## tpx (Thiol peroxidase), Bacillus subtilis

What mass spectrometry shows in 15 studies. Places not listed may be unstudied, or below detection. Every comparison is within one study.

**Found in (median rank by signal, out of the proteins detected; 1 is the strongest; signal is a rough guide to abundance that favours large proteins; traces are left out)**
pellicle biofilm — no. 92 of 2500 (1 study)
spores and germinating cells — no. 77 of 1500 (1 study)
cultured cells — no. 170 of 1600 (9 studies, middle half 110 to 290)
spores — no. 230 of 1500 (2 studies, 230 to 240)

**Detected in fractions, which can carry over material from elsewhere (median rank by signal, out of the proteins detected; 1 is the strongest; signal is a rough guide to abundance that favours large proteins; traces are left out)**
cultured cells, cytosol — no. 88 of 930 (2 studies, 80 to 97)

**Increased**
Bacillus subtilis PY79 wild-type cells; 3% ethanol (60 min) vs untreated: 7.4x (n=3)
Bacillus subtilis PY79 cells with clean deletion of rsbRA-rsbS and all other stressosome components; 3% ethanol (60 min) vs untreated, in stressosome deletion strain: 7.3x (n=3)
Bacillus subtilis PY79 cells with stop codons in rsbRA and rsbS and deletion of other stressosome components; 3% ethanol (60 min) vs untreated, in rsbRA/rsbS stop-codon strain: 6x (n=3)
Bacillus subtilis cultures grown in LB medium at 37 °C; 15 min at 54 °C vs before heat shock, wild type: 3.4x (n=3)
Bacillus subtilis cultures grown in LB medium at 37 °C; 30 min at 54 °C vs before heat shock, wild type: 3.6x (n=3)
Bacillus subtilis cultures grown in LB medium at 37 °C; 60 min at 54 °C vs before heat shock, wild type: 3.8x (n=3)
Bacillus subtilis cultures grown in LB medium at 37 °C; 15 min at 54 °C vs before heat shock, ymcA deletion: 2.7x (n=3); this study has 2 more such comparisons